Daphnia magna Microtubule-associated protein Jupiter (APZ42_031874)

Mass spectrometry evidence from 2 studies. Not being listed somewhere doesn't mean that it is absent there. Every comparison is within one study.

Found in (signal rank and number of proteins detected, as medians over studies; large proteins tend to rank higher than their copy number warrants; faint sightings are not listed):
gut: no. 370 of 5000 (1 study)
whole body: no. 470 of 4400 (1 study)
whole organism: no. 480 of 2300 (1 study)